== Chaetomium thermophilum CTHT_0027560 (20S-pre-rRNA D-site endonuclease NOB1) [G0S762] ==

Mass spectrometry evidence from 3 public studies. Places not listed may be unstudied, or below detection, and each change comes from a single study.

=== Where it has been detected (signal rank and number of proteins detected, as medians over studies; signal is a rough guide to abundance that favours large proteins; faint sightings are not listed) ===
* cultured cells [#1700 of 5000 (1 study)]

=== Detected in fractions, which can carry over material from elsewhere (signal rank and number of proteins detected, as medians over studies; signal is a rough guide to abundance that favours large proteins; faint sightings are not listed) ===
* cultured cells, high-molecular-weight SEC fractions [#450 of 3000 (1 study)]

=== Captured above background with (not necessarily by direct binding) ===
* ribosome-pellet fraction of anti-FLAG pull-downs from Chaetomium thermophilum membranes; SND3-TwinStrep/CCDC47-FLAG pull-down vs wild-type control pull-down, both in the ribosome-pellet fraction: quantified only in SND3/CCDC47 pellet (n=4)